**RPS6KB2 Ribosomal protein S6 kinase in Gallus gallus**

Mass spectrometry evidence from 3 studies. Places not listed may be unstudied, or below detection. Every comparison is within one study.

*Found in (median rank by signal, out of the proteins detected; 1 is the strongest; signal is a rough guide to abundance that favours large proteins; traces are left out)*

  midbrain  #2600 of 5800 (1 study)
  brain  #3900 of 6300 (1 study)
  chondrogenic micromass culture  #4000 of 5900 (1 study)